Title: XP_015128730.2 drebrin-like protein isoform X1, Gallus gallus

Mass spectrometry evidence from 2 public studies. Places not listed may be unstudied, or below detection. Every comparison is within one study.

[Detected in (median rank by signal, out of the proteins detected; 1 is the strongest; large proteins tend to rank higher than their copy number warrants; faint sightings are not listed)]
upper beak epithelium; no. 820 of 1500 (1 study)
DF-1 cells; no. 1300 of 2800 (1 study)
egg tooth; no. 940 of 1400 (1 study)
DF-1 cells (Gallus gallus with Infectious bursal disease virus); no. 1400 of 2900 (1 study)